Saccharopine dehydrogenase (NADP+, L-glutamate-forming) (LYS9), Candida albicans

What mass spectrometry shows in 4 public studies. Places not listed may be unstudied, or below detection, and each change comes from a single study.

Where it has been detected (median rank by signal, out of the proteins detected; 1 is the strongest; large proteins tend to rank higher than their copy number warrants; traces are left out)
* cultured cells | rank 280 of 3600 (3 studies, 240 to 400)
* bone marrow-derived macrophages (Mus musculus with Candida albicans) | rank 960 of 9300 (1 study)

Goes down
* Spider medium vs YNB minimal medium, in Candida albicans SC5314 cells: 2.9x (n=4)
* gid5 deletion vs wild type, in Candida albicans cells: 1.8x (n=3)